## Homo sapiens ZKSCAN1, Zinc finger protein with KRAB and SCAN domains 1

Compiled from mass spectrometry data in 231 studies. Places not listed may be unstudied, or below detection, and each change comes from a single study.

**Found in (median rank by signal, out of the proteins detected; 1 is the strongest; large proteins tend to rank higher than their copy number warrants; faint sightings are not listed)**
- prostate cancer organoids; rank 1600 of 7100 (1 study)
- pancreatic neuroendocrine neoplasm; rank 2300 of 7000 (1 study)
- melanoma cells; rank 2600 of 7400 (1 study)
- adrenal gland; rank 2500 of 6300 (1 study)
- diffuse intrinsic pontine glioma cells; rank 2000 of 3800 (1 study)
- iPSC-derived neural cells; rank 3200 of 8300 (1 study)
- WaGa cells (Homo sapiens with Merkel cell polyomavirus); rank 2300 of 4200 (1 study)
- D283 Med cells; rank 3400 of 9600 (1 study)
- OVCAR-3 cells; rank 3200 of 7300 (1 study)
- NCI-H929 cells; rank 3400 of 8500 (1 study)
- tumor; rank 3000 of 6200 (1 study)
- LNCaP cells; rank 3600 of 8800 (1 study)
- CD34+ hematopoietic stem/progenitor cells; rank 3300 of 7000 (1 study)
- iPSC-derived neuronal cells; rank 3400 of 7600 (1 study)
- Merkel cell carcinoma xenograft tumor (Homo sapiens with Mus musculus); rank 4100 of 11000 (1 study)
- neural progenitor cells; rank 3300 of 6700 (2 studies, 3000 to 3500)
- skin tumor; rank 3200 of 6500 (1 study)
- VCaP cells; rank 3400 of 7100 (1 study)
- TIG-3 cells; rank 3300 of 6700 (1 study)
- PeTa cells; rank 2500 of 3700 (1 study)
- JJN-3 cells; rank 3700 of 8400 (1 study)
- SH-SY5Y cells; rank 3500 of 7500 (11 studies, middle half 2500 to 4500)
- MD55A3 cells; rank 3600 of 7700 (1 study)
- Huh7 cells (Homo sapiens with MERS coronavirus); rank 3400 of 6900 (1 study)
- urothelial cells (Homo sapiens with BK polyomavirus); rank 3600 of 7500 (1 study)
- urothelial cells; rank 3600 of 7500 (1 study)
- MOLT-4 cells; rank 3300 of 6100 (1 study)
- pluripotent stem cell-derived neurons; rank 2700 of 4100 (1 study)
- pancreatic cancer cells; rank 3600 of 7000 (2 studies, 3400 to 3800)
- EBC-1 cells; rank 3600 of 7100 (1 study)
- OV231 cells; rank 3600 of 7200 (1 study)
- A-498 cells; rank 3700 of 7400 (1 study)
- neurons; rank 3300 of 5800 (1 study)
- AMO-1 cells; rank 3200 of 5300 (1 study)
- RPMI 8226 cells; rank 3100 of 4900 (1 study)
- BE(2)-C cells; rank 3800 of 7400 (1 study)
- 22Rv1 cells; rank 3200 of 5200 (3 studies, 2900 to 3300)
- Kasumi-1 cells; rank 3000 of 4500 (2 studies, 2100 to 3800)
- KMS-34 cells; rank 3000 of 4700 (1 study)
- SK-MEL-28 cells; rank 4700 of 11000 (1 study)
- RS4;11 cells; rank 3400 of 5800 (1 study)
- NCI-H660 cells; rank 4400 of 9500 (1 study)
- K029A cells; rank 3700 of 6600 (1 study)
- DKFZ-BT66 cells; rank 3400 of 5700 (1 study)
- enteroids; rank 3600 of 6300 (1 study)
- RCC4 cells; rank 3600 of 6300 (1 study)
- double-positive cells; rank 3500 of 5800 (1 study)
- Huh7 cells (Homo sapiens with SARS coronavirus); rank 3700 of 6500 (1 study)
- KM12 cells; rank 3800 of 6700 (1 study)
- U937 cells; rank 4000 of 7300 (1 study)
- MCF-7 cells; rank 4000 of 7400 (10 studies, middle half 3400 to 4500)
- Flp-In T-REx 293 cells; rank 4300 of 8300 (1 study)
- medulloblastoma; rank 4200 of 8200 (1 study)
- NB4 cells; rank 3600 of 6000 (1 study)
- T-ALL cells; rank 4100 of 7500 (1 study)
- medulloblastoma tumor; rank 4300 of 8300 (1 study)
- UT-7 cells; rank 3600 of 5900 (1 study)
- prostate cancer cells; rank 4700 of 9600 (1 study)
- iPSC-derived retinal pigment epithelium; rank 4200 of 7600 (1 study)
- fibroblasts (Homo sapiens with Human betaherpesvirus 5); rank 4000 of 6900 (1 study)
- RC-K8 cells; rank 4300 of 7800 (1 study)
- MEL202 R625G-DEG cells; rank 4300 of 7900 (1 study)
- DKFZ-BT40 cells; rank 3600 of 5600 (1 study)
- mobilized peripheral blood CD34+ cells; rank 4400 of 8300 (1 study)
- pancreatic islets; rank 4000 of 6900 (1 study)
- Ishikawa cells; rank 4000 of 6800 (1 study)
- MAST109 cells; rank 4500 of 8700 (1 study)
- SW620 cells; rank 4100 of 7200 (2 studies, 3300 to 5000)
- SW480 cells; rank 4400 of 8200 (2 studies, 3700 to 5200)
- OE33 cells; rank 3600 of 5500 (1 study)
- cancer cell lines; rank 4200 of 7300 (1 study)
- pancreatic tumor; rank 4500 of 8200 (2 studies, 4200 to 4700)
- GSC456 glioblastoma stem cells; rank 4100 of 7000 (1 study)
- Huh7 cells; rank 4300 of 7400 (7 studies, 2600 to 5300)
- OCI-AML2 cells; rank 3900 of 6100 (1 study)
- OCI-Ly1 cells; rank 4400 of 7900 (1 study)
- Jurkat cells; rank 4400 of 7700 (3 studies, 4200 to 4600)
- ML-2 cells; rank 3800 of 5800 (1 study)
- Ramos cells; rank 4100 of 6800 (1 study)
- KBM-7 cells; rank 4400 of 7500 (1 study)
- DAOY cells; rank 4200 of 7000 (1 study)
- THP-1 cells; rank 4200 of 6700 (2 studies, 3900 to 4500)
- lymphoma cell lines; rank 4800 of 9100 (1 study)
- fibroblasts; rank 4200 of 6800 (1 study)
- K562 cells; rank 4400 of 7300 (7 studies, 1900 to 5600)
- kidney tubular epithelial cells; rank 4900 of 9200 (1 study)
- BT-474 cells; rank 4600 of 8000 (2 studies, 3700 to 5500)
- vertebra bone marrow; rank 3800 of 5400 (1 study)
- colorectal cancer organoids; rank 4100 of 6400 (1 study)
- renal proximal tubular epithelial cells; rank 4500 of 7500 (1 study)
- HEK293 cells; rank 4800 of 8400 (8 studies, middle half 4600 to 5000)
- MDA-MB-468 cells; rank 5400 of 11000 (1 study)
- Mast97 cells; rank 4900 of 8700 (1 study)
- OCI-AML3 cells; rank 4100 of 6000 (1 study)
- SUM159PT cells; rank 4500 of 7200 (1 study)
- renal proximal tubular epithelial cells (Homo sapiens with BK polyomavirus); rank 4600 of 7500 (1 study)
- HCT116 cells; rank 4400 of 7000 (12 studies, middle half 4000 to 4900)
- H441 cells; rank 4600 of 7600 (1 study)
- KM12C cells; rank 4400 of 6800 (1 study)
- PLB-985 cells; rank 4100 of 5900 (1 study)
- colon organoids; rank 4600 of 7500 (1 study)
- PSN1 cells; rank 5100 of 8900 (1 study)
- embryoid bodies; rank 4600 of 7200 (1 study)
- giant cell tumor of bone cells; rank 4500 of 7000 (1 study)
- KCNR cells; rank 5100 of 8700 (1 study)
- U1 cells (Homo sapiens with Human immunodeficiency virus 1); rank 4400 of 6400 (1 study)
- LS1034 cells; rank 4900 of 7900 (1 study)
- NB1 cells; rank 4500 of 6700 (1 study)
- HEK293T cells; rank 4800 of 7800 (5 studies, 2700 to 5900)
- mesenchymal stem cells; rank 4800 of 7500 (1 study)
- MV4-11 cells; rank 4500 of 6700 (3 studies, 4000 to 4800)
- ARPE-19 cells; rank 5000 of 8300 (1 study)
- lentoid bodies; rank 5200 of 8700 (1 study)
- mammary xenograft tumor (Homo sapiens with Mus musculus); rank 5000 of 8100 (1 study)
- HT-1080 cells; rank 5200 of 8900 (1 study)
- induced neurons; rank 4900 of 7800 (2 studies, 4000 to 5800)
- foreskin fibroblasts; rank 5200 of 9000 (1 study)
- jejunal enteroids; rank 4500 of 6700 (1 study)
- MCF7 and T47D cells; rank 4800 of 7400 (1 study)
- SNU-C5 cells (Homo sapiens with Escherichia coli); rank 5300 of 9100 (1 study)
- SNU-C5 cells; rank 5000 of 8000 (1 study)
- A375 cells; rank 5000 of 8000 (5 studies, 3500 to 5600)
- osteosarcoma cells; rank 4700 of 7100 (1 study)
- LNCaP AI cells; rank 4600 of 6700 (1 study)
- 1321N1 cells; rank 5900 of 11000 (1 study)
- LS180 cells; rank 5900 of 11000 (1 study)
- MIA PaCa-2 cells; rank 4800 of 7000 (1 study)
- cultured breast cell line; rank 4800 of 6900 (1 study)
- RKO cells; rank 4900 of 7300 (3 studies, 4400 to 5100)
- MDA-MB-231 cells; rank 5600 of 9300 (2 studies, 5200 to 5900)
- induced pluripotent stem cells; rank 4900 of 7200 (1 study)
- OV81.2 cells; rank 4900 of 7200 (1 study)
- SK-N-BE(2) cells; rank 5000 of 7600 (1 study)
- HAP1 cells; rank 5000 of 7200 (3 studies, 3900 to 6000)
- cholangiocytes; rank 5100 of 7500 (1 study)
- Ewing sarcoma cells; rank 5100 of 7300 (1 study)
- CD4+ T cells; rank 5300 of 7700 (2 studies, 5200 to 5300)
- U2OS cells; rank 5200 of 7700 (2 studies, 5100 to 5400)
- colorectal tumor; rank 6000 of 10000 (1 study)
- PC-3 cells; rank 5800 of 9000 (1 study)
- NALM-6 cells; rank 5600 of 8100 (1 study)
- HUVEC; rank 5700 of 8500 (1 study)
- IMR-90 cells; rank 5900 of 8800 (1 study)
- MM.1S cells; rank 5700 of 8300 (1 study)
- HaCaT cells; rank 5800 of 8400 (1 study)
- HepG2 cells; rank 5700 of 8200 (3 studies, 4900 to 5700)
- embryonic stem cells; rank 6000 of 9000 (1 study)
- T-REx-293 cells; rank 6000 of 8900 (1 study)
- HEK293 Flp-In cells; rank 5900 of 8400 (1 study)

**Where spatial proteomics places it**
- nucleus; liver, HEK293 cells, SGBS adipocytes, SGBS preadipocytes, iNeurons
- chromatin; A549 cells

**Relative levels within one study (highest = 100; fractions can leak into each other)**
- SK-BR-3 cells 100, HCC1187 cells 79, MCF7 cells 67, LCC2 cells 66, down to BT-549 cells 33
- HCC1599 cells 100, MDA-MB-453 cells 81, SUM185PE cells 80, HCC2157 cells 52, down to BT-549 cells 30
- fractions of neural stem cells: nucleus 100, whole 21, cytosol 14

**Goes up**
- 22Rv1 prostate cancer cells vs benign RWPE-1 cells, both in MEM [human 22Rv1 prostate cancer cells vs human RWPE-1 benign prostate epithelial cells]: 2.8x (n=3)
- vemurafenib (24 h) vs untreated [human A375 melanoma cells]: 2.5x (n=3)
- TGS1 knockdown vs control shRNA [human acute myeloid leukaemia cells]: 1.6x (n=3)
- EBV infection (2 days) vs uninfected [primary B cells isolated from human peripheral blood and cultured]: 1.7x (n=3)
- EBV infection (7 days) vs uninfected [primary B cells isolated from human peripheral blood and cultured]: 1.4x (n=3)
- EBV infection (14 days) vs uninfected [primary B cells isolated from human peripheral blood and cultured]: 1.4x (n=3)
- cortical organoids (IDMA medium) vs undifferentiated iPSCs [10-week cortical organoids differentiated from human induced pluripotent stem cells vs human induced pluripotent stem cells (UCLiOO017-A-1 line)]: quantified only in IDMA organoid (n=3)
- embryoid body differentiation vs undifferentiated stem cells [embryoid bodies differentiated from human H9 embryonic stem cells vs human H9 embryonic stem cells]: 1.4x (n=3)
- embryoid body differentiation vs undifferentiated stem cells [embryoid bodies differentiated from human HS980 embryonic stem cells vs human HS980 embryonic stem cells]: 1.3x (n=3)
- gefitinib-resistant HCC827/GR vs parental HCC827 [human HCC827 lung adenocarcinoma cells]: 1.7x (n=3)
- E326K GCase overexpression vs empty vector [human Flp-In T-REx HEK293 cells inducibly expressing V5-FLAG-tagged GCase or empty vector]: 1.4x (n=2)
- MG132 (from 2 h after infection) vs no MG132, in vaccinia virus infection at 12 h [human HFFF-TERT fibroblasts]: 2.1x (n=3)
- replicative senescent vs proliferative [NP-40-soluble fraction of human IMR90 lung fibroblasts]: 1.6x (n=4)
- DMAG-17 (3 days) vs untreated [proliferative early-passage human IMR90 lung fibroblasts]: 1.6x (n=3)
- 8 uM Bortezomib (4 h) vs untreated, proliferative cells [human IMR90 lung fibroblasts]: 1.5x (n=4)
- 8 uM Bortezomib (4 h) vs untreated, senescent cells [human IMR90 lung fibroblasts]: 1.8x (n=4)
- Ngn2-induced neurons (18 days) vs hiPSCs [human hiPSC-derived Ngn2-induced neurons vs human hiPSCs]: 13x (n=2)
- day 4 vs day 0 of neuronal differentiation [H9 human embryonic stem cells differentiating into induced neurons by NGN2 induction]: 2.3x (n=2)
- day 6 vs day 0 of neuronal differentiation [H9 human embryonic stem cells differentiating into induced neurons by NGN2 induction]: 3.2x (n=2)
- day 8 vs day 0 of neuronal differentiation [H9 human embryonic stem cells differentiating into induced neurons by NGN2 induction]: 5.2x (n=2)
- day 10 vs day 0 of neuronal differentiation [H9 human embryonic stem cells differentiating into induced neurons by NGN2 induction]: 5.1x (n=2)
- day 12 vs day 0 of neuronal differentiation [H9 human embryonic stem cells differentiating into induced neurons by NGN2 induction]: 5.2x (n=2)
- iPSC-derived endothelial cells (day 21) vs undifferentiated iPSCs [human iPSC-derived endothelial cells vs human induced pluripotent stem cells]: quantified only in iEC (n=3)
- day 17 of differentiation vs day 0 [human induced pluripotent stem cells differentiated into keratinocytes in culture]: 4x (n=5)
- day 3 of neuronal differentiation vs undifferentiated iPSCs [human KOLF2.1J iPSCs differentiated into neurons in culture]: 5.9x (n=5)
- day 7 of neuronal differentiation vs undifferentiated iPSCs [human KOLF2.1J iPSCs differentiated into neurons in culture]: 11x (n=5)
- day 10 of neuronal differentiation vs undifferentiated iPSCs [human KOLF2.1J iPSCs differentiated into neurons in culture]: 9.2x (n=5)
- day 14 of neuronal differentiation vs undifferentiated iPSCs [human KOLF2.1J iPSCs differentiated into neurons in culture]: 9x (n=5); this study has 2 more such comparisons
- activation for 18 h vs unstimulated [human Jurkat T cells]: 1.6x (n=3)
- pitavastatin (24 h) vs DMSO, in BRAF-inhibitor resistant cells [human K029A melanoma cells]: 1.5x (n=3)
- chronic BRAF-inhibitor resistant vs parental, both DMSO-treated [human K029A melanoma cells]: 1.6x (n=3)
- squamous cell carcinoma vs adenocarcinoma [early-stage non-small cell lung cancer tumours]: 1.4x (n=32)
- large cell carcinoma vs adenocarcinoma [early-stage non-small cell lung cancer tumours]: 1.4x (n=22)
- large cell neuroendocrine carcinoma vs adenocarcinoma [early-stage non-small cell lung cancer tumours]: 1.7x (n=10)
- long-term estrogen-deprived (LTED) cells in their own estrogen-free medium vs parental cells in normal medium [human MCF7 breast cancer cells]: 1.6x (n=3)
- long-term estrogen deprivation vs parental regular medium [human MCF7 breast cancer cells]: 1.8x (n=3)
- JPH203 vs untreated [human MIA PaCa-2 pancreatic cancer cells]: 1.3x (n=3)
- DOT1L inhibitor plus EZH2 inhibitor vs DMSO [human OCI-Ly8 diffuse large B cell lymphoma cells]: 1.7x (n=4)
- RMC-7977 (24 h) vs DMSO [human PANC-1 pancreatic cancer cells]: 1.6x (n=3)
- day 59 duct-like organoids vs day 13 pancreatic progenitors [pancreatic cells differentiated in vitro from human embryonic stem cell line HUES8]: 1.4x (n=3)
- 5 uM brequinar (24 h) vs DMSO [human PaTu-8988T pancreatic cancer cells]: 1.7x (n=3)
- day 3 vs day 0 of neuronal induction, 2D culture [human ReNcell neural stem cells differentiated into neurons]: 1.6x (n=2)
- 12 h after enzymatic dissociation vs undissociated monolayer [human induced pluripotent stem cell-derived retinal pigment epithelium monolayers]: 1.6x (n=3)
- 48 h after enzymatic dissociation vs undissociated monolayer [human induced pluripotent stem cell-derived retinal pigment epithelium monolayers]: 1.4x (n=3)
- 500 nM decitabine vs untreated [human SKOV3-IP1 ovarian cancer cells]: quantified only in decitabine (n=3)
- 4 days vs 0 min of differentiation [human pluripotent stem cells differentiating into cerebral organoids]: 1.8x (n=4)
- 8 days vs 0 min of differentiation [human pluripotent stem cells differentiating into cerebral organoids]: 3.1x (n=4)

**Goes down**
- differentiated cells vs stem cells [differentiated epithelial cells of human colon organoids grown in vitro vs stem cells of human colon organoids grown in vitro]: 1.7x (n=3)
- BRG1 knockout after 8 months vs early time point [human HCT116 colorectal cancer cells]: 1.8x (n=2)
- KRAS G13D vs wild-type KRAS expression [human HEK293 Flp-In T-REx cells with tetracycline-induced KRAS-APEX2 fusion]: 1.7x (n=3)
- 14 days on 2D polystyrene vs day 0 [CD34-positive hematopoietic stem cells from mobilized peripheral blood of healthy donors, expanded in vitro]: 1.7x (n=4)
- 14 days on 3D PDMS scaffolds vs day 0 [CD34-positive hematopoietic stem cells from mobilized peripheral blood of healthy donors, expanded in vitro]: 2.1x (n=4)
- NCGC-6782 (1 µM, 24 h) vs DMSO [human HT-1080 cells]: 2.1x (n=4)
- Zika virus infection vs mock, in empty-vector control cells [human Huh7.5 hepatoma cells transduced with lentivirus]: quantified only in control mock (n=4)
- ATG12 knockout vs wild type [day-12 induced neurons derived from human H9 embryonic stem cells]: 1.4x (n=3)
- iPSC 201B7 vs parental dermal fibroblasts [human induced pluripotent stem cells 201B7 vs human dermal fibroblasts HDF1388 in culture]: 4.3x (n=3)
- HSV-1 (MOI 1, 5 days) vs mock infection [human iPSC-derived (KOLF2.1J) neurons differentiated for 21 days]: 2.2x (n=3)
- basal-out suspension culture vs Matrigel culture, both in differentiation medium for 6 days [human jejunal enteroids derived from adult stem cells]: 11x (n=4)
- C646 (20 µM) vs DMSO [human Jurkat T cells]: quantified only in DMSO (n=3)
- pitavastatin plus GGPP vs pitavastatin alone, in BRAF-inhibitor resistant cells [human K029A melanoma cells]: 1.5x (n=3)
- 10-fold excess cysteine vs complete medium (24 h) [human K562 cells]: 1.9x (n=4)
- tamoxifen-resistant (TAMR) vs parental, both serum-starved and unstimulated [human MCF7 breast cancer cells]: 1.6x (n=3)
- CD44 siRNA knockdown vs control [human MDA-MB-231 breast cancer cells]: 1.3x (n=3)
- CD44 siRNA knockdown vs control [human MDA-MB-468 breast cancer cells]: 1.9x (n=3)
- radioresistant OE33R vs parental radiosensitive OE33P [human OE33 oesophageal adenocarcinoma cells]: 2.6x (n=4)
- wheldone (1 µM, 24 h) vs DMSO [human OV231 ovarian cancer cells]: 1.6x (n=3)
- wheldone (1 µM, 24 h) vs DMSO [human OV81.2 ovarian cancer cells]: 1.6x (n=3)
- palbociclib 6 days vs 2 days [human RPE1 cells arrested in G1 with palbociclib]: 2x (n=3)
- palbociclib alone (enlarged) vs palbociclib plus Torin1 for 6 days [human RPE1 cells arrested in G1 with palbociclib]: 2.8x (n=3)
- enlarged cells vs contact-inhibited cells, both in palbociclib for 6 days [human RPE1 cells arrested in G1 with palbociclib]: 2.2x (n=3)
- 10 µM TBBPA vs DMSO (8 days) [in vitro differentiated human SGBS adipocytes]: 2.6x (n=4)
- 10 µM TCBPA vs DMSO (8 days) [in vitro differentiated human SGBS adipocytes]: 1.7x (n=4)
- FT671 vs DMSO, undifferentiated [human SH-SY5Y neuroblastoma cells]: 2.1x (n=3)
- 10-fold excess cysteine vs complete medium (24 h) [human SKBR3 cells]: 2x (n=3)
- VZV infection (48 h) vs uninfected [human SK-N-BE2 neuroblastoma cells]: 1.6x (n=12)
- MVA infection (12 h) vs mock-infected (12 h) [PMA-differentiated human THP-1 macrophages]: 2.1x (n=2)
- MVA infection with cytosine arabinoside (12 h) vs mock-infected (12 h) [PMA-differentiated human THP-1 macrophages]: 2.1x (n=2)
- heat-inactivated MVA (12 h) vs mock-infected (12 h) [PMA-differentiated human THP-1 macrophages]: 1.6x (n=2)
- aging vs control [human WI-38 fibroblast cells]: 1.6x

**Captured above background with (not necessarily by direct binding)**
- full-length MKLP2-GFP pull-down vs GFP alone [GFP pull-downs from human cells]: 2.6x (n=3)
- EZH2 pull-down vs IgG control [anti-EZH2 pull-downs from human DIPG007 diffuse midline glioma cells vs anti-IgG control pull-downs from human DIPG007 diffuse midline glioma cells]: 2.5x (n=3)
- guanidine-extracted ECM-enriched fraction vs tissue lysis buffer soluble fraction [engineered vascular tissues (fibrin-based 3D hydrogels) from primary human aortic smooth muscle cells, deglycosylated]: 6.2x (n=7)
- GFP-TRIB3 pull-down vs GFP alone [anti-GFP pull-downs from human HEK293T cells transiently expressing GFP-fusion proteins]: 24x (n=3)
- GFP-TRIB3 N-terminal deletion pull-down vs GFP alone [anti-GFP pull-downs from human HEK293T cells transiently expressing GFP-fusion proteins]: 23x (n=3)
- GFP-TRIB3 C-terminal deletion pull-down vs GFP alone [anti-GFP pull-downs from human HEK293T cells transiently expressing GFP-fusion proteins]: 24x (n=3)
- GFP-TRIB2 pull-down vs GFP alone [anti-GFP pull-downs from human HEK293T cells transiently expressing GFP-fusion proteins]: 41x (n=3)
- AS25 monobody pull-down vs HA4 Y87A control monobody pull-down [streptavidin pull-downs with biotinylated monobodies from human K562 cell lysate]: 27x (n=3)
- D-DAM21 pull-down vs L-DAM21 pull-down [streptavidin pull-downs with biotinylated monobodies from human K562 cell lysate]: 2.5x (n=3)
- C/EBPα p30-BirA vs BirA alone [neutravidin pull-downs of biotinylated proteins from human NB4 cells expressing BirA ligase]: 3.3x (n=4)
- TurboID-TRIM52 pull-down vs TurboID-EGFP pull-down, both with epoxomicin [streptavidin pull-downs of biotinylated proteins from human RKO cells expressing TurboID-TRIM52 vs streptavidin pull-downs of biotinylated proteins from human RKO cells expressing TurboID-EGFP]: 19x (n=3)
- anti-SUMO2/3 IP vs control IgG IP, in wild-type cells [immunoprecipitates from human U2OS cells]: quantified only in WT SUMO2/3 IP (n=3)
- anti-SUMO2/3 IP vs control IgG IP, in SENP3 knockout cells [immunoprecipitates from human U2OS cells]: quantified only in KO SUMO2/3 IP (n=3)

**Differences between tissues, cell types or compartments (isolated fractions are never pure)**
- nucleus vs cytosol, resting cells [Homo sapiens CD4+ T cells]: 2.4x higher (n=3)
- nuclear fraction vs cytoplasmic fraction [Homo sapiens HEK293F cells]: 7.2x higher (n=4)
- nucleus vs whole cell input [human neural stem cells]: 4.4x higher (n=4)
- nucleus vs cytosol [human neural stem cells]: 6.7x higher (n=4)

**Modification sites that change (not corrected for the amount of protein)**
- K459 acetylation (P17029): MS-275 (3 µM, 24 h) vs untreated [human HAP1 cells]: 1.5x higher (n=3)
- S13 phosphorylation (P17029): 30 min anti-IgM stimulation vs unstimulated, both with DMSO solvent [human BL-2 Burkitt lymphoma cells]: 1.4x lower (n=2)
- S13 phosphorylation (P17029): MRTX1257 (72 h) vs DMSO [human NCI-H358 lung cancer cells]: 1.4x higher (n=4)
- S13 phosphorylation (P17029): monkeypox virus infection (24 h) vs mock [human foreskin fibroblast HFF-1 cells]: 3.5x lower (n=5)
- S13 phosphorylation (P17029): DYRK1B-SFB overexpression (doxycycline, 36 h) vs DYRK1B control line [human RPE1 epithelial cells]: 1.3x lower (n=2)
- S13 phosphorylation (P17029): 4 days vs 0 min of differentiation [human pluripotent stem cells differentiating into cerebral organoids]: 1.7x higher (n=4)
- S13 phosphorylation (P17029): 8 days vs 0 min of differentiation [human pluripotent stem cells differentiating into cerebral organoids]: 3.5x higher (n=4)
- S13 phosphorylation (P17029): ETC-159 (56 h) vs vehicle [orthotopic xenograft tumours of human HPAF-II pancreatic cancer cells in NSG mice]: 2.4x lower (n=5)
- S208 phosphorylation (P17029): DYRK1A(WT)-SFB overexpression vs parental [human RPE-1 retinal pigment epithelial cells]: 1.8x lower (n=4)
- S208 phosphorylation (P17029): kinase-dead DYRK1A(K188R)-SFB vs wild-type DYRK1A-SFB overexpression [human RPE-1 retinal pigment epithelial cells]: 2.2x higher (n=4)
- S208 phosphorylation (P17029): 8 days vs 0 min of differentiation [human pluripotent stem cells differentiating into cerebral organoids]: 2.2x higher (n=4)
- S289 phosphorylation (P17029): DYRK1A(WT)-SFB overexpression vs parental [human RPE-1 retinal pigment epithelial cells]: 3.1x lower (n=4)
- S289 phosphorylation (P17029): kinase-dead DYRK1A(K188R)-SFB vs wild-type DYRK1A-SFB overexpression [human RPE-1 retinal pigment epithelial cells]: 2.6x higher (n=4)
- S330 phosphorylation (P17029): 30 min anti-IgM stimulation vs unstimulated, both with DMSO solvent [human BL-2 Burkitt lymphoma cells]: 1.9x lower (n=2)
- S359 phosphorylation (P17029): 10% serum (10 min) vs untreated [human BT-474 cells]: 1.9x lower (n=4)
- S362 phosphorylation (P17029): DYRK1B-SFB overexpression (doxycycline, 36 h) vs DYRK1B control line [human RPE1 epithelial cells]: 1.6x higher (n=2)
- S548 phosphorylation (P17029): 10% serum (10 min) vs untreated [human cardiac myocytes (HCM) in culture]: 8.9x higher (n=4)
- S551 phosphorylation (P17029): copanlisib (24 h) vs vehicle control (24 h) [human pancreatic ductal adenocarcinoma cells]: 3.3x lower (n=3)
- T428 phosphorylation (P17029): 30 min anti-IgM stimulation vs unstimulated, both with DMSO solvent [human BL-2 Burkitt lymphoma cells]: 5.5x lower (n=2)